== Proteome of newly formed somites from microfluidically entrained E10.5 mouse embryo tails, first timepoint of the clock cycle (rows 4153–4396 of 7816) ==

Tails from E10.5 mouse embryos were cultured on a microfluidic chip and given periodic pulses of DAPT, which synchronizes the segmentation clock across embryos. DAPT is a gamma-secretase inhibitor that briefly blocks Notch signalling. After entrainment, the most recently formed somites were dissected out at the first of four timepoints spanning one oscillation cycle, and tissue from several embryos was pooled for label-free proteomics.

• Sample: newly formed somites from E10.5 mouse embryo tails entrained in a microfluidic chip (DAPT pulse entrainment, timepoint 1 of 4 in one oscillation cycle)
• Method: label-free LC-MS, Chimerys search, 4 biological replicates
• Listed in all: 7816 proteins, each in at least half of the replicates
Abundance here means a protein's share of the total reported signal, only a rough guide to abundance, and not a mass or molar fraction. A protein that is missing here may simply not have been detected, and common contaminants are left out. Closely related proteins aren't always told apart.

Yeats4 (YEATS domain-containing protein 4): 12 ppm; gag (Gag protein): 12 ppm; Orc4 (Origin recognition complex subunit 4): 12 ppm; Slc4a7 (Anion exchange protein): 12 ppm; Acsl1 (Long-chain-fatty-acid--CoA ligase 1): 12 ppm; Ccdc61 (Centrosomal protein CCDC61): 12 ppm; Tmem131l (Transmembrane protein 131-like): 12 ppm; Tpd52 (MCG10134, isoform CRA_c): 12 ppm; Nsd3 (Histone-lysine N-methyltransferase): 12 ppm; Atpaf1 (ATP synthase mitochondrial F1 complex assembly factor 1): 12 ppm; Nrp1 (Neuropilin-1): 12 ppm; Ssbp3 (Single-stranded DNA-binding protein 3): 12 ppm; Rmnd5a (E3 ubiquitin-protein ligase RMND5A): 12 ppm; Mtres1 (Protein 1700021F05Rik): 12 ppm; Tcf25 (Ribosome quality control complex subunit TCF25): 12 ppm; Gpaa1 (GPI-anchor transamidase component GPAA1): 12 ppm; Znf768 (Zinc finger protein 768): 12 ppm; Mtfr1l (Mitochondrial fission regulator 1-like): 12 ppm; Espl1 (Separin): 12 ppm; Gas1 (Growth arrest-specific protein 1): 12 ppm; Fastkd5 (FAST kinase domain-containing protein 5, mitochondrial): 12 ppm.
Uri1 (Unconventional prefoldin RPB5 interactor): 12 ppm; Hif1an (Hypoxia-inducible factor 1-alpha inhibitor): 12 ppm; Akt3 (Thymoma viral proto-oncogene 3): 12 ppm; Tasor2 (Protein TASOR 2): 12 ppm; Csnk1g2 (Casein kinase 1, gamma 2): 12 ppm; Ppp1r12c (Protein phosphatase 1 regulatory subunit 12C): 12 ppm; Smyd3 (Histone-lysine N-methyltransferase): 12 ppm; Mrpl23 (Large ribosomal subunit protein uL23m): 12 ppm; Aurka (Aurora kinase A, isoform CRA_b): 12 ppm; Ubn2 (Ubinuclein-2): 12 ppm; Fhip2a (FHF complex subunit HOOK interacting protein 2A): 12 ppm; Pde5a (cGMP-specific 3',5'-cyclic phosphodiesterase): 12 ppm; Gpn1 (GPN-loop GTPase 1): 12 ppm; 2410002F23Rik (RIKEN cDNA 2410002F23 gene): 12 ppm; Nusap1 (Nucleolar and spindle-associated protein 1): 12 ppm; Syvn1 (E3 ubiquitin-protein ligase synoviolin): 12 ppm; Surf1 (SURF1-like protein): 12 ppm; Col2a1 (Collagen alpha-1(II) chain): 12 ppm; Sort1 (Sortilin): 12 ppm; Naga (Putative uncharacterized protein): 12 ppm; Chek2 (Serine/threonine-protein kinase Chk2): 12 ppm.
Rnf126 (Putative uncharacterized protein): 12 ppm; Ptpra (Receptor-type tyrosine-protein phosphatase): 12 ppm; Q91V76 (Ester hydrolase C11orf54 homolog): 12 ppm; Sh3kbp1 (SH3 domain-containing kinase-binding protein 1): 12 ppm; Fam76b (Protein FAM76B): 12 ppm; Nsun5 (28S rRNA (cytosine-C(5))-methyltransferase): 12 ppm; Arpc5 (Actin-related protein 2/3 complex subunit 5): 12 ppm; Ciao2b (Cytosolic iron-sulfur assembly component 2B): 12 ppm; Septin3 (Neuronal-specific septin-3): 12 ppm; Daam1 (MKIAA0666 protein): 12 ppm; Rnf13 (E3 ubiquitin-protein ligase RNF13): 12 ppm; Limk2 (LIM domain kinase 2): 12 ppm; Cc2d1a (Coiled-coil and C2 domain-containing protein 1A): 12 ppm; Lin28b (Protein lin-28 homolog B): 12 ppm; Paxip1 (PAX-interacting protein 1): 12 ppm; Fbxo3 (F-box only protein 3): 12 ppm; Klhdc2 (Kelch domain-containing protein 2): 12 ppm; Abl1 (Tyrosine-protein kinase): 12 ppm; Rybp (RING1 and YY1-binding protein): 12 ppm; Pecr (Peroxisomal trans-2-enoyl-CoA reductase): 12 ppm; Hint2 (Histidine triad nucleotide binding protein 2): 12 ppm.
Bcor (BCL-6 corepressor): 12 ppm; Auts2 (Autism susceptibility gene 2 protein homolog): 12 ppm; Tsc22d2 (TSC22 domain family protein 2): 12 ppm; Map3k20 (Mitogen-activated protein kinase kinase kinase 20): 12 ppm; Foxred1 (FAD-dependent oxidoreductase domain-containing protein 1): 12 ppm; Scd2 (Stearoyl-CoA desaturase 2): 12 ppm; Hagh (Hydroxyacyl glutathione hydrolase): 12 ppm; Mmp2 (Matrix metallopeptidase 2): 12 ppm; Dag1 (Dystroglycan 1): 11 ppm; Gabpb1 (GA-binding protein subunit beta-1): 11 ppm; Tnpo2 (Transportin-2): 11 ppm; Emc3 (ER membrane protein complex subunit 3): 11 ppm; Ppif (Peptidyl-prolyl cis-trans isomerase F, mitochondrial): 11 ppm; Cabin1 (Calcineurin binding protein 1, isoform CRA_a): 11 ppm; Abi2 (Abi2 protein): 11 ppm; Usf2 (Upstream stimulatory factor 2): 11 ppm; Zc4h2 (Zinc finger C4H2 domain-containing protein): 11 ppm; Gstm2 (Glutathione S-transferase Mu 2): 11 ppm; Q8C9M6 (Large ribosomal subunit protein bL33m): 11 ppm; Skp2 (Putative uncharacterized protein): 11 ppm; Q3U6N9 (UPF0488 protein C8orf33 homolog): 11 ppm.
Trnau1ap (tRNA selenocysteine 1-associated protein 1): 11 ppm; Dync2li1 (Cytoplasmic dynein 2 light intermediate chain 1): 11 ppm; Abhd12 (Lysophosphatidylserine lipase ABHD12): 11 ppm; Katna1 (Katanin p60 ATPase-containing subunit A1): 11 ppm; Ell (RNA polymerase II elongation factor ELL): 11 ppm; Chmp7 (Charged multivesicular body protein 7): 11 ppm; Dohh (Deoxyhypusine hydroxylase): 11 ppm; Map3k3 (Mitogen-activated protein kinase kinase kinase 3): 11 ppm; Ubxn6 (UBX domain-containing protein 6): 11 ppm; Derpc (Decreased expression in renal and prostate cancer protein): 11 ppm; Ptcd1 (Pentatricopeptide repeat-containing protein 1, mitochondrial): 11 ppm; Wwc2 (Protein WWC2): 11 ppm; Psmg4 (Proteasome assembly chaperone 4): 11 ppm; Ocrl (Inositol polyphosphate 5-phosphatase OCRL): 11 ppm; Dffa (DNA fragmentation factor subunit alpha): 11 ppm; Lactb2 (Endoribonuclease LACTB2): 11 ppm; Rere (Arginine-glutamic acid dipeptide repeats protein): 11 ppm; Map2k3 (Putative uncharacterized protein): 11 ppm; Ngly1 (Peptide-N(4)-(N-acetyl-beta-glucosaminyl)asparagine amidase): 11 ppm; Fkbp11 (Peptidyl-prolyl cis-trans isomerase FKBP11): 11 ppm; Apoo (MICOS complex subunit Mic26): 11 ppm.
Pan2 (PAN2-PAN3 deadenylation complex catalytic subunit Pan2): 11 ppm; F11r (Junctional adhesion molecule A): 11 ppm; Slc25a51 (Solute carrier family 25 member 51): 11 ppm; Calcoco1 (Calcium-binding and coiled-coil domain-containing protein 1): 11 ppm; Srpk2 (SRSF protein kinase 2): 11 ppm; Adat1 (tRNA-specific adenosine deaminase 1): 11 ppm; Galnt2 (Polypeptide N-acetylgalactosaminyltransferase): 11 ppm; Plekhf2 (Pleckstrin homology domain-containing family F member 2): 11 ppm; Terf2ip (Telomeric repeat-binding factor 2-interacting protein 1): 11 ppm; Fadd (FAS-associated death domain protein): 11 ppm; Npc1 (NPC intracellular cholesterol transporter 1): 11 ppm; Sh2b1 (SH2B adapter protein 1): 11 ppm; Mafg (Transcription factor MafG): 11 ppm; Amph (Amphiphysin): 11 ppm; Cdh6 (Cadherin-6): 11 ppm; Polr3d (DNA-directed RNA polymerase III subunit RPC4): 11 ppm; Vps37b (Vacuolar protein sorting-associated protein 37B): 11 ppm; Yeats2 (YEATS domain-containing protein 2): 11 ppm; Mrps21 (MCG16762, isoform CRA_a): 11 ppm; Igsf9 (Protein turtle homolog A): 11 ppm; Mrps24 (Small ribosomal subunit protein uS3m): 11 ppm.
Myl12b (Myosin regulatory light chain 12B): 11 ppm; Babam2 (BRISC and BRCA1-A complex member 2): 11 ppm; Kctd1 (BTB/POZ domain-containing protein KCTD1): 11 ppm; Q9CWU4 (UPF0690 protein C1orf52 homolog): 11 ppm; Gtse1 (G two S phase expressed protein 1, isoform CRA_a): 11 ppm; Npepl1 (Putative uncharacterized protein): 11 ppm; Hexb (Beta-hexosaminidase): 11 ppm; Chd1l (Chromodomain-helicase-DNA-binding protein 1-like): 11 ppm; Csnk1d (Casein kinase I isoform delta): 11 ppm; Nktr (NK-tumor recognition protein): 11 ppm; Nsl1 (Kinetochore-associated protein NSL1 homolog): 11 ppm; Gcfc2 (Intron Large complex component GCFC2): 11 ppm; Pip4k2c (Phosphatidylinositol 5-phosphate 4-kinase type-2 gamma): 11 ppm; Ap4m1 (Putative uncharacterized protein): 11 ppm; Afg3l1 (Mitochondrial inner membrane m-AAA protease component AFG3L1): 11 ppm; Zgpat (Zinc finger CCCH-type with G patch domain-containing protein): 11 ppm; Znf281 (Zinc finger protein 281): 11 ppm; Upf3b (UPF3 regulator of nonsense transcripts homolog B (yeast)): 11 ppm; Cdc7 (Cell division cycle 7-related protein kinase): 11 ppm; Gclc (Glutamate-cysteine ligase, catalytic subunit, isoform CRA_c): 11 ppm; Ankzf1 (Ankyrin repeat and zinc finger domain-containing protein 1): 11 ppm.
Vps52 (Vacuolar protein sorting 52): 11 ppm; Plcg2 (1-phosphatidylinositol 4,5-bisphosphate phosphodiesterase gamma-2): 11 ppm; Ubr1 (E3 ubiquitin-protein ligase UBR1): 11 ppm; Atl3 (Atlastin-3): 11 ppm; Gemin2 (Gem-associated protein 2): 11 ppm; Dnmt3b (DNA cytosine methyltransferase 3b6): 11 ppm; Usp16 (Ubiquitin carboxyl-terminal hydrolase 16): 11 ppm; Med24 (Mediator of RNA polymerase II transcription subunit 24): 11 ppm; Asap1 (Arf-GAP with SH3 domain, ANK repeat and PH domain-containing protein 1): 11 ppm; Man1a (Mannosidase 1, alpha): 11 ppm; Lmo7 (LIM domain only 7): 11 ppm; Neurl4 (Neuralized-like protein 4): 11 ppm; Tom1 (Putative uncharacterized protein): 11 ppm; 2700097O09Rik (RIKEN cDNA 2700097O09): 11 ppm; Mmgt1 (ER membrane protein complex subunit 5): 11 ppm; Gps2 (G protein pathway suppressor 2): 11 ppm; Tfb1m (Dimethyladenosine transferase 1, mitochondrial): 11 ppm; Amot (Angiomotin): 11 ppm; Bach1 (BTB and CNC homology 1): 11 ppm; Pkn1 (Serine/threonine-protein kinase N1): 11 ppm; Terf1 (Telomeric repeat-binding factor 1): 11 ppm.
Tmed3 (Transmembrane emp24 domain-containing protein 3): 11 ppm; Sirt6 (NAD-dependent protein deacylase sirtuin-6): 11 ppm; Ostf1 (Osteoclast-stimulating factor 1): 11 ppm; Klhl11 (Kelch-like 11 (Drosophila)): 11 ppm; Pithd1 (PITH domain-containing protein 1): 11 ppm; Rigi (Antiviral innate immune response receptor RIG-I): 11 ppm; Cetn3 (Centrin-3): 11 ppm; Q5XFZ0 (UPF0711 protein C18orf21 homolog): 11 ppm; Prpsap2 (Putative uncharacterized protein): 11 ppm; Pde4d (Phosphodiesterase): 11 ppm; Lrrc57 (Putative uncharacterized protein): 11 ppm; Zdhhc13 (Palmitoyltransferase ZDHHC13): 11 ppm; Alkbh8 (tRNA (carboxymethyluridine(34)-5-O)-methyltransferase ALKBH8): 11 ppm; Bcar1 (Putative uncharacterized protein): 11 ppm; Epn1 (Epsin-1): 11 ppm; Samd1 (Sterile alpha motif domain-containing protein 1): 11 ppm; Fbxl15 (F-box/LRR-repeat protein 15): 11 ppm; Mtmr9 (Myotubularin-related protein 9): 11 ppm; Tomm6 (Mitochondrial import receptor subunit TOM6 homolog): 11 ppm; Polr1d (DNA-directed RNA polymerases I and III subunit RPAC2): 11 ppm; Sp8 (Sp8 protein): 11 ppm.
Rhoc (Rho-related GTP-binding protein RhoC): 11 ppm; Ears2 (Nondiscriminating glutamyl-tRNA synthetase EARS2, mitochondrial): 11 ppm; Oxnad1 (Oxidoreductase NAD-binding domain-containing protein 1): 11 ppm; Kbtbd2 (MKIAA1489 protein): 11 ppm; Kansl2 (KAT8 regulatory NSL complex subunit 2): 11 ppm; Cd151 (CD151 antigen): 11 ppm; Ankrd13a (Ankyrin repeat domain-containing protein 13A): 11 ppm; Rabl2 (Rab-like protein 2A): 11 ppm; Slfn9 (Schlafen family member 9): 11 ppm; Elp5 (Elongator complex protein 5): 11 ppm; Eif4e2 (Eukaryotic translation initiation factor 4E type 2): 10 ppm; Yju2 (Splicing factor YJU2): 10 ppm; Taf5l (TAF5-like RNA polymerase II p300/CBP-associated factor-associated factor 65 kDa subunit 5L): 10 ppm; Ncaph2 (Condensin-2 complex subunit H2): 10 ppm; Chn1 (N-chimaerin): 10 ppm; Slc25a20 (Solute carrier family 25 (Mitochondrial carnitine/acylcarnitine translocase), member 20): 10 ppm; Mettl4 (N(6)-adenine-specific methyltransferase METTL4): 10 ppm; Fgd3 (FYVE, RhoGEF and PH domain-containing protein 3): 10 ppm; Uevld (Ubiquitin-conjugating enzyme E2 variant 3): 10 ppm; Cmc2 (COX assembly mitochondrial protein 2 homolog): 10 ppm; Tgm2 (Protein-glutamine gamma-glutamyltransferase 2): 10 ppm.
Atp6ap2 (Renin receptor): 10 ppm; Kansl3 (KAT8 regulatory NSL complex subunit 3): 10 ppm; Mcts2 (Malignant T-cell-amplified sequence 2): 10 ppm; Poglut3 (Protein O-glucosyltransferase 3): 10 ppm; Tmf1 (TATA element modulatory factor): 10 ppm; Nprl3 (Putative uncharacterized protein): 10 ppm; Acbd6 (Acyl-Coenzyme A binding domain containing 6): 10 ppm; Ubac2 (Ubiquitin-associated domain-containing protein 2): 10 ppm; Esrp1 (Epithelial-splicing regulatory protein 1): 10 ppm; Cdc45 (Cell division cycle 45 homolog (S. cerevisiae)-like): 10 ppm; Ubp1 (Upstream-binding protein 1): 10 ppm; Man2c1 (Alpha-mannosidase): 10 ppm; Dnajb6 (DnaJ homolog subfamily B member 6): 10 ppm; Gmppa (Putative uncharacterized protein): 10 ppm; Dapk3 (Death-associated kinase 3, isoform CRA_a): 10 ppm; Pcif1 (Putative uncharacterized protein): 10 ppm; Plekha1 (Pleckstrin homology domain-containing family A member 1): 10 ppm; Etv6 (Transcription factor ETV6): 10 ppm; Rab23 (Putative uncharacterized protein): 10 ppm; Dxo (DOM-3 homolog Z (C. elegans), isoform CRA_a): 10 ppm; Pttg1ip (Pituitary tumor-transforming gene 1 protein-interacting protein): 10 ppm.
Phlda3 (Pleckstrin homology-like domain family A member 3): 10 ppm; Gstk1 (Glutathione S-transferase kappa 1): 10 ppm; Znf318 (Zinc finger protein 318): 10 ppm; Adgra3 (Adhesion G protein-coupled receptor A3): 10 ppm; Sestd1 (SEC14 domain and spectrin repeat-containing protein 1): 10 ppm; Dab2 (Disabled homolog 2): 10 ppm; Pigb (GPI alpha-1,2-mannosyltransferase 3): 10 ppm; Rnf187 (E3 ubiquitin-protein ligase RNF187): 10 ppm; Sypl1 (Synaptophysin-like protein 1): 10 ppm; 2210016L21Rik (RIKEN cDNA 2210016L21 gene): 10 ppm; Naa16 (N-alpha-acetyltransferase 16, NatA auxiliary subunit): 10 ppm; Homer1 (Homer protein homolog 1): 10 ppm; Ovca2 (Esterase OVCA2): 10 ppm.